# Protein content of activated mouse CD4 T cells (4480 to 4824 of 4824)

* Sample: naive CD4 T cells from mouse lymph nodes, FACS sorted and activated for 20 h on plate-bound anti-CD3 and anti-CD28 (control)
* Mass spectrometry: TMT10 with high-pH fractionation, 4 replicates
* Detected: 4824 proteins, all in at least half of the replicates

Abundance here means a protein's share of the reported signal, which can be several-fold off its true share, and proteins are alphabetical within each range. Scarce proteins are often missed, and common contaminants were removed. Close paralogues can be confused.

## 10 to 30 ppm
* Abcb6, ATP-binding cassette sub-family B member 6
* Abcd4, Lysosomal cobalamin transporter ABCD4
* Abitram, Protein Abitram
* Abl1, Tyrosine-protein kinase ABL1
* Abtb2, Ankyrin repeat and BTB/POZ domain-containing protein 2
* Abtb3, Ankyrin repeat- and BTB/POZ domain-containing protein 3
* Aggf1, Angiogenic factor with G patch and FHA domains 1
* Ago3, Protein argonaute-3
* Aldoc, Fructose-bisphosphate aldolase C
* Als2, Alsin
* Ammecr1, Nuclear protein AMMECR1
* Ap2s1, AP-2 complex subunit sigma
* Apc, Adenomatous polyposis coli protein
* Arhgap26, Rho GTPase-activating protein 26
* Arid5a, AT-rich interactive domain-containing protein 5A
* Arl6ip6, ADP-ribosylation factor-like protein 6-interacting protein 6
* Atg13, Autophagy-related protein 13
* Atp6v1d, V-type proton ATPase subunit D
* Atp6v1h, V-type proton ATPase subunit H
* Atpaf2, ATP synthase mitochondrial F1 complex assembly factor 2
* B4galt1, Beta-1,4-galactosyltransferase 1
* Bach1, Transcription regulator protein BACH1
* Bak1, Bcl-2 homologous antagonist/killer
* Bcl10, B-cell lymphoma/leukemia 10
* Bin3, Bridging integrator 3
* Bloc1s3, Biogenesis of lysosome-related organelles complex 1 subunit 3
* Casp6, Caspase-6
* Cbx2, Chromobox protein homolog 2
* Ccdc12, Coiled-coil domain-containing protein 12
* Ccnd2, G1/S-specific cyclin-D2
* Ccnl1, Cyclin-L1
* Cd1d1/Cd1d2, Antigen-presenting glycoprotein CD1d1
* Cd247, T-cell surface glycoprotein CD3 zeta chain
* Cdk13, Cyclin-dependent kinase 13
* Cdk17/Cdk18/Cdk16, Cyclin-dependent kinase 17
* Cdk8, Cyclin-dependent kinase 8
* Cep57l1, Centrosomal protein CEP57L1
* Cep68, Centrosomal protein of 68 kDa
* Chka, Choline kinase alpha
* Chkb, Choline/ethanolamine kinase
* Cisd2, CDGSH iron-sulfur domain-containing protein 2
* Clptm1l, Lipid scramblase CLPTM1L
* Cnnm4, Metal transporter CNNM4
* Cnot2, CCR4-NOT transcription complex subunit 2
* Cnst, Consortin
* Creld1, Protein disulfide isomerase Creld1
* Crlf2, Cytokine receptor-like factor 2
* Deaf1, Deformed epidermal autoregulatory factor 1 homolog
* Dennd10, DENN domain-containing protein 10
* Dhcr24, Delta(24)-sterol reductase
* Dhfr, Dihydrofolate reductase
* Dhrs13, Dehydrogenase/reductase SDR family member 13
* Dhx57, Putative ATP-dependent RNA helicase DHX57
* Dhx58, ATP-dependent RNA helicase DHX58
* Dnajb9, DnaJ homolog subfamily B member 9
* Dnajc16, DnaJ homolog subfamily C member 16
* Dock9, Dedicator of cytokinesis protein 9
* Drap1, Dr1-associated corepressor
* Dsp, Desmoplakin
* Dus1l, tRNA-dihydrouridine(16/17) synthase [NAD(P)(+)]-like
* Dusp4, Dual specificity protein phosphatase 4
* Eci1, Enoyl-CoA delta isomerase 1, mitochondrial
* Eeig2, EEIG family member 2
* Ehhadh, Peroxisomal bifunctional enzyme
* Eif2ak1, Eukaryotic translation initiation factor 2-alpha kinase 1
* Eif2ak2, Interferon-induced, double-stranded RNA-activated protein kinase
* Elf2, ETS-related transcription factor Elf-2
* Elmo2, Engulfment and cell motility protein 2
* Eme2, Structure-specific endonuclease subunit EME2
* Emsy, BRCA2-interacting transcriptional repressor EMSY
* Epc1, Enhancer of polycomb homolog 1
* Eps8l1, Epidermal growth factor receptor kinase substrate 8-like protein 1
* Ero1b, ERO1-like protein beta
* Espl1, Separin
* Etv3, ETS translocation variant 3
* Fam193b, Protein FAM193B
* Fanca, Fanconi anemia group A protein homolog
* Fbxo33, F-box only protein 33
* Fbxo45, F-box/SPRY domain-containing protein 1
* Fbxo5, F-box only protein 5
* Fcsk, L-fucose kinase
* Fndc3a, Fibronectin type-III domain-containing protein 3A
* Foxk2, Forkhead box protein K2
* Foxo1, Forkhead box protein O1
* Gid8, Glucose-induced degradation protein 8 homolog
* Glmn, Glomulin
* Gpank1, G patch domain and ankyrin repeat-containing protein 1
* Gse1, Genetic suppressor element 1
* Gyg1, Glycogenin-1
* H1-1, Histone H1.1
* H1-5, Histone H1.5
* Hace1, E3 ubiquitin-protein ligase HACE1
* Hjurp, Holliday junction recognition protein
* Hook1, Protein Hook homolog 1
* Hpdl, 4-hydroxyphenylpyruvate dioxygenase-like protein
* Hps6, BLOC-2 complex member HPS6
* Hsh2d, Hematopoietic SH2 domain-containing protein
* Ing4, Inhibitor of growth protein 4
* Ints9, Integrator complex subunit 9
* Ip6k1, Inositol hexakisphosphate kinase 1
* Ipo13, Importin-13
* Isg20l2, Interferon-stimulated 20 kDa exonuclease-like 2
* Itpkc, Inositol-trisphosphate 3-kinase C
* Kat14, Cysteine-rich protein 2-binding protein
* Khnyn, Protein KHNYN
* Kif22, Kinesin-like protein KIF22
* Klhdc2, Kelch domain-containing protein 2
* Klhdc3, Kelch domain-containing protein 3
* Kmt5c, Histone-lysine N-methyltransferase KMT5C
* Ksr1/Ksr2, Kinase suppressor of Ras 1
* Lars2, Probable leucine--tRNA ligase, mitochondrial
* Lats1, Serine/threonine-protein kinase LATS1
* Lgals3bp, Galectin-3-binding protein
* Lgals8, Galectin-8
* Lrig1, Leucine-rich repeats and immunoglobulin-like domains protein 1
* Lsm1, U6 snRNA-associated Sm-like protein LSm1
* Man2a2, Alpha-mannosidase 2x
* Map7, Ensconsin
* Mapkapk2, MAP kinase-activated protein kinase 2
* Mblac1, Metallo-beta-lactamase domain-containing protein 1
* Mblac2, Acyl-coenzyme A thioesterase MBLAC2
* Mbtps1, Membrane-bound transcription factor site-1 protease
* Med19, Mediator of RNA polymerase II transcription subunit 19
* Med7, Mediator of RNA polymerase II transcription subunit 7
* Mettl23/Kcnk13, Histone-arginine methyltransferase METTL23
* Mgat1, Alpha-1,3-mannosyl-glycoprotein 2-beta-N-acetylglucosaminyltransferase
* Mical3, [F-actin]-monooxygenase MICAL3
* Mier2, Mesoderm induction early response protein 2
* Mlx, Max-like protein X
* Mprip, Myosin phosphatase Rho-interacting protein
* Mrpl19, Large ribosomal subunit protein bL19m
* Ms4a6b, Membrane-spanning 4-domains subfamily A member 6B
* Msh3, DNA mismatch repair protein Msh3
* Mul1, Mitochondrial ubiquitin ligase activator of NFKB 1
* Mylk, Myosin light chain kinase, smooth muscle
* Nek1, Serine/threonine-protein kinase Nek1
* Nek8, Serine/threonine-protein kinase Nek8
* Nepro, Nucleolus and neural progenitor protein
* Nfat5, Nuclear factor of activated T-cells 5
* Nfatc3, Nuclear factor of activated T-cells, cytoplasmic 3
* Nhlrc3, NHL repeat-containing protein 3
* Nme3, Nucleoside diphosphate kinase 3
* Nme7, Nucleoside diphosphate kinase homolog 7
* Nr4a1, Nuclear receptor subfamily 4 group A member 1
* Nt5e, 5'-nucleotidase
* Nudt14, Uridine diphosphate glucose pyrophosphatase NUDT14
* Nudt16l1, Tudor-interacting repair regulator protein
* Nudt18, 8-oxo-dGDP phosphatase NUDT18
* Obi1, ORC ubiquitin ligase 1
* Ormdl2/Ormdl1, ORM1-like protein 2
* Pafah1b3, Platelet-activating factor acetylhydrolase IB subunit alpha1
* Pak4, Serine/threonine-protein kinase PAK 4
* Parp12, Protein mono-ADP-ribosyltransferase PARP12
* Patj, InaD-like protein
* Pced1b, PC-esterase domain-containing protein 1B
* Pde3b, cGMP-inhibited 3',5'-cyclic phosphodiesterase 3B
* Pde7a, High affinity 3',5'-cyclic-AMP phosphodiesterase 7A
* Pdxdc1, Pyridoxal-dependent decarboxylase domain-containing protein 1
* Peds1, Plasmanylethanolamine desaturase 1
* Pex10, Peroxisome biogenesis factor 10
* Pex11g, Peroxisomal membrane protein 11C
* Pgs1, CDP-diacylglycerol--glycerol-3-phosphate 3-phosphatidyltransferase, mitochondrial
* Piezo1, Piezo-type mechanosensitive ion channel component 1
* Pigb, GPI alpha-1,2-mannosyltransferase 3
* Pigo, GPI ethanolamine phosphate transferase 3, catalytic subunit
* Pigq, Phosphatidylinositol N-acetylglucosaminyltransferase subunit Q
* Pim2, Serine/threonine-protein kinase pim-2
* Ppp3cc, Serine/threonine-protein phosphatase 2B catalytic subunit gamma isoform
* Ppp6r2, Serine/threonine-protein phosphatase 6 regulatory subunit 2
* Prdm10, PR domain zinc finger protein 10
* Prr12, Proline-rich protein 12
* Prxl2b, Prostamide/prostaglandin F synthase
* Ptdss1, Phosphatidylserine synthase 1
* Pter, N-acetyltaurine hydrolase
* Ptges2, Prostaglandin E synthase 2
* Ptpn9, Tyrosine-protein phosphatase non-receptor type 9
* Ptprs, Receptor-type tyrosine-protein phosphatase S
* Pusl1, tRNA pseudouridine synthase-like 1
* Qrsl1, Glutamyl-tRNA(Gln) amidotransferase subunit A, mitochondrial
* Qsox1, Sulfhydryl oxidase 1
* Rb1cc1, RB1-inducible coiled-coil protein 1
* Rbm41, RNA-binding protein 41
* Relch, RAB11-binding protein RELCH
* Relt, Tumor necrosis factor receptor superfamily member 19L
* Rexo1, RNA exonuclease 1 homolog
* Rgn, Regucalcin
* Rimoc1, RAB7A-interacting MON1-CCZ1 complex subunit 1
* Ring1, E3 ubiquitin-protein ligase RING1
* Rnasel, 2-5A-dependent ribonuclease
* Rnf185, E3 ubiquitin-protein ligase RNF185
* Rnf216, E3 ubiquitin-protein ligase RNF216
* Rps19bp1, Active regulator of SIRT1
* Rps6kb2, Ribosomal protein S6 kinase beta-2
* Rpusd4, Pseudouridylate synthase RPUSD4, mitochondrial
* Rrn3, RNA polymerase I-specific transcription initiation factor RRN3
* Rwdd2b, RWD domain-containing protein 2B
* Scfd2, Sec1 family domain-containing protein 2
* Scyl3, Protein-associating with the carboxyl-terminal domain of ezrin
* Secisbp2l, Selenocysteine insertion sequence-binding protein 2-like
* Selenos, Selenoprotein S
* Sepsecs, O-phosphoseryl-tRNA(Sec) selenium transferase
* Sf3b4, Splicing factor 3B subunit 4
* Sft2d3, Vesicle transport protein SFT2C
* Sgo1, Shugoshin 1
* Sh2b1, SH2B adapter protein 1
* Sh3bp5, SH3 domain-binding protein 5
* Shcbp1, SHC SH2 domain-binding protein 1
* Siae, Sialate O-acetylesterase
* Sidt2, SID1 transmembrane family member 2
* Sipa1l1, Signal-induced proliferation-associated 1-like protein 1
* Ski, Ski oncogene
* Slc30a6, Zinc transporter 6
* Slc38a10, Solute carrier family 38 member 10
* Slfn5, Schlafen family member 5
* Slirp, SRA stem-loop-interacting RNA-binding protein, mitochondrial
* Smad9/Smad5/Smad1, Mothers against decapentaplegic homolog 9
* Sntb2, Beta-2-syntrophin
* Sp2, Transcription factor Sp2
* Sp4, Transcription factor Sp4
* Sparc, SPARC
* Stil, SCL-interrupting locus protein homolog
* Stk3, Serine/threonine-protein kinase 3
* Stk38l, Serine/threonine-protein kinase 38-like
* Sts, Steryl-sulfatase
* Stx17, Syntaxin-17
* Taok2, Serine/threonine-protein kinase TAO2
* Tarbp2, RISC-loading complex subunit TARBP2
* Tbc1d5, TBC1 domain family member 5
* Tbl1x, F-box-like/WD repeat-containing protein TBL1X
* Tceanc2, Transcription elongation factor A N-terminal and central domain-containing protein 2
* Tchp, Trichoplein keratin filament-binding protein
* Tcp11l2, T-complex protein 11-like protein 2
* Thap4, Peroxynitrite isomerase THAP4
* Thnsl1, Threonine synthase-like 1
* Thnsl2, Threonine synthase-like 2
* Thoc3, THO complex subunit 3
* Tigd2, Tigger transposable element-derived protein 2
* Tjap1, Tight junction-associated protein 1
* Tmem50a, Transmembrane protein 50A
* Tnfrsf1b, Tumor necrosis factor receptor superfamily member 1B
* Tnfrsf9, Tumor necrosis factor receptor superfamily member 9
* Tnfsf11, Tumor necrosis factor ligand superfamily member 11
* Tnrc6c, Trinucleotide repeat-containing gene 6C protein
* Tomm40l, Mitochondrial import receptor subunit TOM40B
* Trmt13, tRNA:m(4)X modification enzyme TRM13 homolog
* Trmt44, Probable tRNA (uracil-O(2)-)-methyltransferase
* Trub2, Pseudouridylate synthase TRUB2, mitochondrial
* Tsen2, tRNA-splicing endonuclease subunit Sen2
* Tsen34, tRNA-splicing endonuclease subunit Sen34
* Ttll4, Tubulin monoglutamylase TTLL4
* Ubp1, Upstream-binding protein 1
* Ubqln1/Ubqln4/Ubqln2, Ubiquilin-1
* Ubxn7, UBX domain-containing protein 7
* Ufsp2, Ufm1-specific protease 2
* Uros, Uroporphyrinogen-III synthase
* Usb1, U6 snRNA phosphodiesterase 1
* Utf1, Undifferentiated embryonic cell transcription factor 1
* Whamm, WASP homolog-associated protein with actin, membranes and microtubules
* Wipi2, WD repeat domain phosphoinositide-interacting protein 2
* Wrap53, Telomerase Cajal body protein 1
* Wrn, Bifunctional 3'-5' exonuclease/ATP-dependent helicase WRN
* Wtap, Pre-mRNA-splicing regulator WTAP
* Xaf1, XIAP-associated factor 1
* Yju2b, Probable splicing factor YJU2B
* Zc3h12a, Endoribonuclease ZC3H12A
* Zcchc4, rRNA N(6)-adenosine-methyltransferase ZCCHC4
* Zcchc9, Zinc finger CCHC domain-containing protein 9
* Zmym3, Zinc finger MYM-type protein 3
* Zmym5, Zinc finger MYM-type protein 5
* Zmynd11, Zinc finger MYND domain-containing protein 11
* Znf318, Zinc finger protein 318
* Znf335, Zinc finger protein 335
* Znf507, Zinc finger protein 507
* Znf526, Zinc finger protein 526
* Znf609, Zinc finger protein 609
* Znf865, Zinc finger protein 865
* Zscan26, Zinc finger and SCAN domain-containing protein 26

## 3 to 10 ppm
* Abi3, ABI gene family member 3
* Aen, Apoptosis-enhancing nuclease
* Agpat5, 1-acyl-sn-glycerol-3-phosphate acyltransferase epsilon
* Ankrd54, Ankyrin repeat domain-containing protein 54
* Art2b/Art2a, T-cell ecto-ADP-ribosyltransferase 2
* Asns, Asparagine synthetase [glutamine-hydrolyzing]
* Ccdc186, Coiled-coil domain-containing protein 186
* Ccdc61, Centrosomal protein CCDC61
* Ccdc82, Coiled-coil domain-containing protein 82
* Ccnb1, G2/mitotic-specific cyclin-B1
* Ccnd3, G1/S-specific cyclin-D3
* Cdk10, Cyclin-dependent kinase 10
* Cep295, Centrosomal protein of 295 kDa
* Cep43/Tagap1, Centrosomal protein 43
* Chpf, Chondroitin sulfate synthase 2
* Clns1a, Methylosome subunit pICln
* Cul7, Cullin-7
* Dapk3, Death-associated protein kinase 3
* Def8, Differentially expressed in FDCP 8
* Dnmt3b, DNA (cytosine-5)-methyltransferase 3B
* Dpagt1, UDP-N-acetylglucosamine--dolichyl-phosphate N-acetylglucosaminephosphotransferase
* Dpp7, Dipeptidyl peptidase 2
* Eef1akmt2, EEF1A lysine methyltransferase 2
* Fam107b, Protein FAM107B
* Fam118a, Protein FAM118A
* Fbxo9, F-box only protein 9
* Golim4, Golgi integral membrane protein 4
* Hlcs, Biotin--protein ligase
* Il27ra, Interleukin-27 receptor subunit alpha
* Impact, Protein IMPACT
* Irgq, Immunity-related GTPase family Q protein
* Itfg2, KICSTOR complex protein ITFG2
* Kcnn4, Intermediate conductance calcium-activated potassium channel protein 4
* Kxd1, KxDL motif-containing protein 1
* Kyat1, Kynurenine--oxoglutarate transaminase 1
* Letmd1, LETM1 domain-containing protein 1
* Lias, Lipoyl synthase, mitochondrial
* Lyset, Lysosomal enzyme trafficking factor
* Mapkapk3, MAP kinase-activated protein kinase 3
* Maz, Myc-associated zinc finger protein
* Mcph1, Microcephalin
* Nagk, N-acetyl-D-glucosamine kinase
* Nr2c2ap, Nuclear receptor 2C2-associated protein
* Parl, Presenilin-associated rhomboid-like protein, mitochondrial
* Pbk, Lymphokine-activated killer T-cell-originated protein kinase
* Pdcd5, Programmed cell death protein 5
* Pofut2, GDP-fucose protein O-fucosyltransferase 2
* Ppp1r37, Protein phosphatase 1 regulatory subunit 37
* Rab22a/Rab31, Ras-related protein Rab-22A
* Rad51d, DNA repair protein RAD51 homolog 4
* Rmi1, RecQ-mediated genome instability protein 1
* Rnf149, E3 ubiquitin-protein ligase RNF149
* Rnf19a, E3 ubiquitin-protein ligase RNF19A
* Rps6ka5, Ribosomal protein S6 kinase alpha-5
* Sec11c, Signal peptidase complex catalytic subunit SEC11C
* Sephs2, Selenide, water dikinase 2
* Sh3rf1, E3 ubiquitin-protein ligase SH3RF1
* Snrk, SNF-related serine/threonine-protein kinase
* Sumf2, Inactive C-alpha-formylglycine-generating enzyme 2
* Tcf12/Tcf4, Transcription factor 12
* Trim8, E3 ubiquitin-protein ligase TRIM8
* Usp45, Ubiquitin carboxyl-terminal hydrolase 45
* Znf280d, Zinc finger protein 280D
* Zswim8, Zinc finger SWIM domain-containing protein 8

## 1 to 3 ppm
* Baiap2, BAR/IMD domain-containing adapter protein 2
* Bub1, Mitotic checkpoint serine/threonine-protein kinase BUB1
* Gtf2f2, General transcription factor IIF subunit 2
* Med4, Mediator of RNA polymerase II transcription subunit 4